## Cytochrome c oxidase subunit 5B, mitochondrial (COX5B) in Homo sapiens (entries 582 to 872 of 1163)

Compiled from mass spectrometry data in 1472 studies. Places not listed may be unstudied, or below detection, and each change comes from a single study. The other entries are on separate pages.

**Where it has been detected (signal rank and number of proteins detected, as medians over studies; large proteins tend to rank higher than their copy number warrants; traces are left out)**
H1792 cells — no. 910 of 2900 (1 study)
RPE1 cells — no. 1000 of 3800 (4 studies, 680 to 2300)
stem cell-derived cerebral organoids — no. 1300 of 5600 (1 study)
ECRF24 cells — no. 970 of 3300 (1 study)
oocytes — no. 740 of 1900 (1 study)
SK-MEL-147 cells — no. 1500 of 8000 (1 study)
cancer-associated fibroblasts — no. 1400 of 6700 (2 studies, 660 to 2100)
cortical neurons — no. 790 of 2200 (1 study)
astrocytes (Homo sapiens with Human immunodeficiency virus 1 with Severe acute respiratory syndrome coronavirus 2) — no. 1300 of 5600 (1 study)
AC16 cells — no. 1400 of 6500 (2 studies, 1200 to 1500)
kidney organoids — no. 1100 of 3800 (2 studies, 880 to 1200)
SU.86.86 cells — no. 1500 of 7900 (1 study)
A375 cells — no. 1300 of 5600 (14 studies, middle half 810 to 1900)
breast cell lines — no. 830 of 2300 (1 study)
UT-7 cells — no. 1300 of 5900 (1 study)
PeTa cells — no. 1000 of 3700 (1 study)
pancreatic duct-like organoids — no. 1200 of 5200 (2 studies, 860 to 1600)
endometrium — no. 1100 of 4000 (1 study)
metastatic pancreatic ductal adenocarcinoma tumor — no. 1500 of 7000 (1 study)
2102Ep cells — no. 980 of 3200 (1 study)
astrocytes — no. 1100 of 4000 (3 studies, 750 to 1500)
MDA-MB-468 cells — no. 1300 of 5600 (5 studies, 910 to 1700)
RS4;11 cells — no. 1300 of 5800 (1 study)
LS174T cells — no. 1200 of 4700 (2 studies, 850 to 1600)
H4 neuroglioma cells — no. 1000 of 3500 (1 study)
K029A cells — no. 1400 of 6600 (1 study)
organotypic epidermis — no. 1400 of 6700 (1 study)
GAMG cells — no. 1500 of 7000 (2 studies, 1000 to 1900)
umbilical vein endothelial cells — no. 1100 of 4100 (6 studies, 400 to 1300)
bone marrow mesenchymal progenitor cells — no. 1000 of 3500 (1 study)
pelvis bone marrow — no. 1300 of 5500 (1 study)
iris — no. 940 of 2800 (1 study)
bronchial epithelial cells — no. 1100 of 3700 (3 studies, 660 to 3100)
tubulointerstitium — no. 640 of 1300 (1 study)
HPAC cells — no. 840 of 2200 (2 studies, 790 to 900)
nasal mucosa — no. 890 of 2400 (2 studies, 470 to 1300)
tumor pericytes — no. 1300 of 5600 (1 study)
CD8+ T cells — no. 830 of 2100 (5 studies, 41 to 2000)
neural retina — no. 520 of 810 (1 study)
K562 cells — no. 1400 of 5900 (24 studies, middle half 440 to 2200)
dermal lymphatic endothelial cells — no. 1200 of 4600 (1 study)
glomerulus — no. 780 of 1800 (4 studies, 210 to 1000)
UPMD2 cells — no. 1000 of 3200 (1 study)
A431/CCKBR cells — no. 1100 of 3500 (1 study)
NALM-6 cells — no. 1600 of 8100 (1 study)
BT-20 cells — no. 1400 of 6000 (2 studies, 580 to 2300)
visceral adipose tissue — no. 860 of 2300 (3 studies, 670 to 970)
NCI-H660 cells — no. 1800 of 9500 (1 study)
Purkinje cells — no. 1100 of 3400 (1 study)
intervertebral disc (Homo sapiens with Mycobacterium tuberculosis) — no. 680 of 1400 (1 study)
TEX cells — no. 1500 of 6800 (1 study)
premotor cortex — no. 1100 of 3700 (1 study)
ARPE-19 cells — no. 1500 of 6600 (2 studies, 420 to 2600)
OKF6/TERT1 cells — no. 1200 of 4100 (1 study)
NUGC cells — no. 870 of 2200 (1 study)
MO3.13 cells — no. 750 of 1700 (2 studies, 300 to 1200)
neuroblastoma cells — no. 1100 of 3800 (1 study)
trophoblast stem cells — no. 1300 of 5200 (2 studies, 450 to 2200)
iPSC-derived neural cells — no. 1700 of 8300 (1 study)
Caki-1 cells — no. 870 of 2200 (3 studies, 570 to 950)
urothelial tumor cells — no. 1100 of 3700 (1 study)
OSU-CLL cells — no. 550 of 840 (1 study)
neural stem cell spheroids — no. 980 of 2600 (1 study)
myoblasts (Homo sapiens with Zika virus) — no. 1100 of 3300 (1 study)
prostate cancer organoids — no. 1600 of 7100 (1 study)
epidermal keratinocytes — no. 1100 of 3400 (2 studies, 450 to 1800)
HaCaT cells (Homo sapiens with Human alphaherpesvirus 1) — no. 1500 of 5800 (1 study)
ERα-CALUX cells — no. 1300 of 4700 (1 study)
A-498 cells — no. 1400 of 5300 (2 studies, 880 to 1900)
hepatocyte-like cells — no. 1100 of 3300 (1 study)
cerebellar white matter — no. 580 of 890 (1 study)
LN-18 cells — no. 920 of 2300 (1 study)
lung microvascular endothelial cells — no. 1300 of 4600 (1 study)
92-1 cells — no. 1100 of 2900 (1 study)
HPB-ALL cells — no. 1100 of 3200 (1 study)
KM12SM cells — no. 1600 of 6700 (1 study)
iPSC-derived astrocytes — no. 1600 of 6800 (4 studies, 490 to 2800)
NCI-H292 cells — no. 890 of 2000 (1 study)
uterine fluid — no. 980 of 2400 (1 study)
HEK293T cells (Homo sapiens with Human immunodeficiency virus 1) — no. 600 of 890 (1 study)
MRC-5 cells (Homo sapiens with Simian adenovirus Y25 with Severe acute respiratory syndrome coronavirus 2) — no. 1500 of 5900 (1 study)
C3A cells — no. 1200 of 3400 (1 study)
renal proximal tubular epithelial cells — no. 1700 of 7500 (1 study)
neural stem cells — no. 1800 of 8400 (2 studies, 310 to 3400)
T2 cells — no. 1400 of 4700 (1 study)
HMC3 cells — no. 1800 of 8100 (2 studies, 430 to 3200)
SaOS-2 cells — no. 1500 of 5400 (2 studies, 23 to 2900)
breast lobules — no. 610 of 900 (1 study)
RC-K8 cells — no. 1800 of 7800 (1 study)
H226 cells — no. 1100 of 3100 (1 study)
NCM460 cells — no. 750 of 1300 (1 study)
BT-474 cells — no. 1600 of 6100 (3 studies, 220 to 2800)
NCI-H1975 cells — no. 1500 of 5500 (2 studies, 1400 to 1600)
craniopharyngioma — no. 1200 of 3600 (1 study)
SUP-T1 cells — no. 1100 of 2700 (2 studies, 990 to 1100)
AML blasts — no. 1600 of 5800 (2 studies, 570 to 2500)
hepatic progenitor cells — no. 1200 of 3400 (1 study)
cortical organoids — no. 1400 of 4900 (4 studies, 380 to 2200)
C1R cells — no. 980 of 2200 (1 study)
outer annulus fibrosus — no. 800 of 1500 (1 study)
macrophages — no. 1200 of 3600 (2 studies, 740 to 1800)
internal thoracic artery endothelial cells — no. 1100 of 3000 (1 study)
LNCaP-abl cells — no. 900 of 1900 (1 study)
limbal epithelial stem cells — no. 1300 of 4100 (1 study)
renal proximal tubular epithelial cells (Homo sapiens with BK polyomavirus) — no. 1800 of 7500 (1 study)
HPDE cells — no. 1100 of 2500 (1 study)
MDA-MB-435 cells — no. 950 of 2000 (1 study)
skeletal muscle myotubes — no. 1200 of 3400 (2 studies, 1100 to 1400)
mature scar — no. 800 of 1400 (1 study)
hTERT RPE-1 cells — no. 1900 of 7800 (2 studies, 1600 to 2200)
mesangial cells — no. 1800 of 6800 (1 study)
HFFF-TERT fibroblasts — no. 1800 of 6900 (2 studies, 1000 to 2600)
testis — no. 1700 of 5700 (1 study)
placenta barrier model — no. 1800 of 7000 (1 study)
urothelial cells — no. 1900 of 7500 (1 study)
HFFF-TERT fibroblasts (Homo sapiens with Vaccinia virus) — no. 1800 of 6900 (2 studies, 1100 to 2600)
podocytes — no. 1100 of 2400 (1 study)
foreskin fibroblasts — no. 1600 of 5100 (2 studies, 710 to 2500)
urothelial cells (Homo sapiens with BK polyomavirus) — no. 1900 of 7500 (1 study)
KMS-34 cells — no. 1500 of 4700 (1 study)
pancreatic tumor stroma — no. 970 of 1900 (1 study)
iPSC-derived neural stem cells (Homo sapiens with Zika virus) — no. 860 of 1500 (1 study)
MDA-MB-231-LM2 cells — no. 1700 of 5600 (1 study)
LN-229 cells — no. 1200 of 2900 (1 study)
iPSC-derived retinal pigment epithelium — no. 2000 of 7600 (1 study)
MRC-5 cells — no. 1500 of 4700 (2 studies, 1500 to 1600)
MCF7 and T47D cells — no. 1900 of 7400 (1 study)
SNU-387 cells — no. 1800 of 6300 (2 studies, 350 to 3200)
ACH-3P cells — no. 1200 of 2600 (1 study)
WPMY-1 cells — no. 1300 of 3100 (1 study)
786-O cells — no. 1000 of 1900 (2 studies, 840 to 1200)
alveoli — no. 860 of 1400 (1 study)
iPSC-derived neural stem cells (Homo sapiens with Dengue virus) — no. 890 of 1500 (1 study)
neutrophils — no. 1300 of 3100 (4 studies, 570 to 1800)
glioma stem cells — no. 2100 of 8500 (2 studies, 470 to 3800)
iPSC-derived neural stem cells — no. 890 of 1500 (1 study)
stratum corneum — no. 1400 of 3500 (1 study)
PANC-1 and stellate cell co-culture — no. 1100 of 2200 (1 study)
ovarian clear cell carcinoma cells — no. 1800 of 6100 (1 study)
luminal progenitor cells — no. 1800 of 5800 (1 study)
HPNE cells — no. 1600 of 4900 (1 study)
pancreatic cancer cell lines — no. 1400 of 3500 (1 study)
Hep3B2.1-7 cells — no. 1900 of 6600 (1 study)
myoblasts — no. 1200 of 2700 (2 studies, 1200 to 1300)
dental pulp stem cells — no. 1600 of 4400 (1 study)
UPMM3 cells — no. 1300 of 3200 (1 study)
HBEC3-KT cells — no. 1600 of 4600 (1 study)
low-density neutrophils — no. 1400 of 3200 (1 study)
ABC-1 cells — no. 1400 of 3300 (1 study)
UM-UC-3 cells — no. 1500 of 4100 (2 studies, 1500 to 1600)
HEK293T cells (Homo sapiens with Severe acute respiratory syndrome coronavirus 2) — no. 1700 of 5200 (1 study)
SQ20B cells — no. 1400 of 3200 (1 study)
COR-L24 cells — no. 2200 of 8500 (1 study)
MUTZ-3 cells — no. 1600 of 4200 (1 study)
MKN cells — no. 1100 of 2200 (1 study)
SCaBER cells — no. 1800 of 5400 (1 study)
LS1034 cells — no. 2200 of 7900 (1 study)
patient-derived tumoroids — no. 2000 of 6600 (1 study)
1321N1 cells — no. 2600 of 11000 (1 study)
cervical squamous cell carcinoma cells — no. 2000 of 6300 (1 study)
fibroblasts (Homo sapiens with Murine respirovirus) — no. 2100 of 7300 (1 study)
carotid artery — no. 1200 of 2200 (1 study)
skull bone marrow — no. 1600 of 4300 (1 study)
dental plaque (microbial community with Homo sapiens) — no. 1200 of 2500 (1 study)
choroid plexus organoids — no. 2000 of 6300 (1 study)
mammary xenograft tumor (Homo sapiens with Mus musculus) — no. 2300 of 8100 (1 study)
NCI-H838 cells — no. 1400 of 3100 (1 study)
OVCAR-8 cells — no. 2000 of 6300 (2 studies, 870 to 3200)
H1688 cells — no. 1200 of 2200 (1 study)
urothelial tumoroids — no. 1600 of 3800 (1 study)
giant cell tumor of bone cells — no. 2200 of 7000 (1 study)
SK-HEP-1 cells — no. 1600 of 3600 (1 study)
cartilage chondrocytes — no. 1500 of 3100 (1 study)
HFF-1 cells (Homo sapiens with Monkeypox virus) — no. 1500 of 3000 (1 study)
pancreatic stroma — no. 1200 of 2000 (1 study)
iPSC-derived cortical neurons — no. 2000 of 5500 (2 studies, 800 to 3200)
OCI-Ly1 cells — no. 2400 of 7900 (1 study)
PC-3 and PC-3M cells — no. 1400 of 2600 (1 study)
1BR3-hTERT cells — no. 2300 of 7400 (1 study)
HFFF-TERT fibroblasts (Homo sapiens with human cytomegalovirus) — no. 2100 of 5800 (1 study)
osteoblasts — no. 2300 of 7100 (1 study)
sonicate fluid — no. 1400 of 2700 (1 study)
NCI-H1568 cells — no. 2300 of 7200 (1 study)
SUIT-2.028 cells — no. 1200 of 1700 (1 study)
iPSC-derived midbrain progenitor cells — no. 2300 of 6700 (1 study)
TIG-3 cells — no. 2300 of 6700 (1 study)
UPMM2 cells — no. 1500 of 3000 (1 study)
osteosarcoma cells — no. 2400 of 7100 (1 study)
A673 cells — no. 2200 of 6300 (1 study)
fibroblasts (Homo sapiens with Human betaherpesvirus 5) — no. 2400 of 6900 (1 study)
HFFF-TERT fibroblasts (Homo sapiens with Human betaherpesvirus 5) — no. 2400 of 7000 (2 studies, 2000 to 2800)
stem cell-derived cardiomyocyte aggregates — no. 1800 of 4000 (1 study)
tear fluid — no. 1600 of 3200 (2 studies, 1000 to 2200)
WaGa cells (Homo sapiens with Merkel cell polyomavirus) — no. 1900 of 4200 (1 study)
SW480 and SW620 cells — no. 1700 of 3700 (1 study)
kidney tubular epithelial cells — no. 2800 of 9200 (1 study)
HCA2 fibroblasts — no. 1300 of 2000 (1 study)
GP2d cells — no. 2300 of 6200 (1 study)
HBLAK cells — no. 1500 of 2400 (1 study)
KBM-7 cells — no. 2600 of 7500 (1 study)
MKL-1 cells (Homo sapiens with Merkel cell polyomavirus) — no. 1900 of 3900 (1 study)
neuroepithelial stem cells — no. 1700 of 3200 (1 study)
endothelial cells — no. 2000 of 4300 (1 study)
prostate tumor orthograft (Homo sapiens with Mus musculus) — no. 1600 of 3000 (1 study)
THP-1 macrophages (Homo sapiens with Vaccinia virus) — no. 2600 of 7200 (1 study)
VM-Cub-1 cells — no. 1500 of 2400 (1 study)
RT-112 cells — no. 1500 of 2600 (1 study)
RERF-LC-KJ cells — no. 1700 of 3300 (1 study)
UMRC-2 cells — no. 1500 of 2400 (1 study)
intestinal epithelial cell monolayers — no. 2300 of 5500 (1 study)
JJN-3 cells — no. 2800 of 8400 (1 study)
trigeminal ganglion — no. 1500 of 2300 (1 study)
pluripotent stem cell-derived neurons — no. 2000 of 4100 (1 study)
articular chondrocytes — no. 2700 of 7200 (1 study)
A549-hACE2 cells — no. 2600 of 6700 (1 study)
1411H cells — no. 1400 of 2100 (1 study)
spleen — no. 1800 of 3200 (1 study)
D283 Med cells — no. 3100 of 9600 (1 study)
cardiac fibroblasts — no. 2000 of 3900 (1 study)
cultured breast cell line — no. 2700 of 6900 (1 study)
mitral valve — no. 1700 of 3000 (1 study)
SCC61 cells — no. 1900 of 3300 (1 study)
differentiated neurons — no. 1800 of 3200 (1 study)
JSQ-3 cells — no. 1800 of 3300 (1 study)
OE19 cells — no. 1900 of 3200 (1 study)
451Lu cells — no. 2100 of 4000 (1 study)
embryoid bodies — no. 2900 of 7200 (1 study)
naive pluripotent stem cells — no. 2200 of 4300 (1 study)
NCI-H1650 cells — no. 2000 of 3300 (1 study)
A549-hACE2 cells (Homo sapiens with Severe acute respiratory syndrome coronavirus 2) — no. 2800 of 6700 (1 study)
T-REx-293 cells — no. 3000 of 7100 (2 studies, 2600 to 3400)
SNU-423 cells — no. 2900 of 6600 (1 study)
retinal pigment epithelium — no. 3000 of 7100 (1 study)
HFF cells infected with parasites (Toxoplasma gondii with Homo sapiens) — no. 2300 of 4000 (1 study)
OECM-1 cells — no. 3000 of 6700 (1 study)
trophectoderm-like cells — no. 3500 of 8600 (1 study)
bone marrow stromal stem cells — no. 2400 of 3700 (1 study)
NCI-H929 cells — no. 3600 of 8500 (1 study)
GSC456 glioblastoma stem cells — no. 3300 of 7000 (1 study)
3D bone model — no. 2300 of 3300 (1 study)
bronchial epithelial cells (Homo sapiens with Severe acute respiratory syndrome coronavirus 2) — no. 2900 of 5400 (1 study)
bladder cancer cell lines — no. 2800 of 4900 (1 study)
EGI-1 cells — no. 3100 of 5800 (1 study)
pancreatic stellate cells — no. 2700 of 4200 (1 study)
meibomian gland carcinoma cells — no. 2500 of 3800 (1 study)
C-28/I2 cells — no. 2600 of 3800 (1 study)
iPSC-derived cardioids — no. 2900 of 4600 (1 study)
bronchial epithelial cells (Homo sapiens with Severe acute respiratory syndrome-related coronavirus) — no. 3200 of 5400 (1 study)
Ishikawa cells — no. 4600 of 6800 (1 study)

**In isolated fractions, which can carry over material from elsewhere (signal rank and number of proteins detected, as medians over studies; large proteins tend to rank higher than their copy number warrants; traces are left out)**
Jurkat cells, SMA-resistant membranes — no. 12 of 1500 (1 study)
HCT116 cells, mitochondria — no. 26 of 2700 (1 study)
HL-60 cells, SMA-resistant membranes — no. 20 of 1400 (1 study)
K562 cells, SMA-resistant membranes — no. 20 of 710 (1 study)
NALM-6 cells, SMA-resistant membranes — no. 20 of 580 (1 study)
retina, RIPA buffer extract — no. 74 of 4600 (1 study)
HEK293T cells, mitochondria — no. 62 of 2800 (3 studies, 41 to 320)
KG-1a cells, SMA-resistant membranes — no. 65 of 2700 (1 study)
substantia nigra, neuromelanin granules — no. 59 of 1800 (1 study)
substantia nigra, synaptosomes — no. 47 of 1100 (1 study)
K562 cells, mitochondria insoluble fraction — no. 76 of 2700 (1 study)
NCI-H358 tumoroids, extracellular matrix extract — no. 76 of 2500 (1 study)
HEK293 cells, mitochondria — no. 88 of 3100 (6 studies, 63 to 510)
skeletal muscle, mitochondria-enriched fraction — no. 59 of 1100 (1 study)
neuroblastoma xenograft, plasma membrane — no. 130 of 4300 (1 study)
U2OS cells, mitochondria-enriched membranes — no. 140 of 3900 (1 study)
hippocampus, RIPA buffer extract — no. 150 of 4200 (1 study)
MDA-MB-231 cells, membranes — no. 160 of 4300 (1 study)
16HBE14o- cells, microvesicles — no. 160 of 3800 (1 study)
umbilical vein endothelial cells, mitochondria (Homo sapiens with Acinetobacter baumannii) — no. 130 of 2600 (1 study)
induced pluripotent stem cells, mitochondria-enriched membranes — no. 150 of 3300 (1 study)
K562 cells, mitochondria soluble fraction — no. 120 of 2200 (1 study)
A549 cells, nucleus — no. 100 of 1500 (1 study)
fibroblasts, mitochondria-enriched membranes — no. 150 of 3100 (1 study)
dermal fibroblasts, extracellular matrix — no. 100 of 1400 (1 study)
HAP1 cells, mitochondria — no. 160 of 2700 (1 study)
HEK293T cells, gel filtration complex fractions — no. 120 of 1500 (1 study)
U2OS cells, mitochondrial membranes — no. 190 of 3600 (1 study)
umbilical vein endothelial cells, mitochondria — no. 180 of 2900 (1 study)
SH-SY5Y cells, cell surface — no. 160 of 2300 (1 study)
K562 cells, mitochondria — no. 190 of 3100 (1 study)
HCT116 cells, membranes — no. 190 of 3100 (2 studies, 120 to 260)
U2OS cells, nucleus — no. 140 of 1600 (1 study)
SK-N-BE(2)-C cells, plasma membrane — no. 260 of 4900 (1 study)
DOK cells, migrasomes — no. 180 of 2300 (1 study)
brain, extracellular matrix — no. 140 of 1200 (1 study)
NCCIT cells, membranes — no. 240 of 3400 (1 study)
MCF7 cells, membrane and organelle fraction — no. 170 of 1800 (1 study)
hippocampus, lysis buffer extract — no. 280 of 4300 (1 study)
retina, lysis buffer extract — no. 280 of 4400 (1 study)
middle frontal gyrus, membranes — no. 180 of 1700 (1 study)
U2OS cells, chromatin — no. 300 of 4400 (2 studies, 220 to 370)